# nfasca (Neurofascin homolog (chicken) a), Danio rerio

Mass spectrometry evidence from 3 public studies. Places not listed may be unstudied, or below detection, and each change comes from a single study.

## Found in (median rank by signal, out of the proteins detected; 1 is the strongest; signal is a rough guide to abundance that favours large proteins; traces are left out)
* eye; no. 660 of 2700 (1 study)
* embryo; no. 3300 of 7700 (1 study)
* larva; no. 3400 of 6000 (1 study)